**Danio rerio qars, Glutaminyl-tRNA synthetase**

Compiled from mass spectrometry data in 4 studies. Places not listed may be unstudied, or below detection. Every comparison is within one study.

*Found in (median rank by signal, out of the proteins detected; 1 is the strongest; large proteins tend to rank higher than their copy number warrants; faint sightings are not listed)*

- embryo: #1300 of 7700 (1 study)
- ventricle: #1200 of 5000 (1 study)
- atrium: #1300 of 5300 (1 study)
- larval trunk: #1600 of 5700 (1 study)
- endothelial cells: #1300 of 2000 (1 study)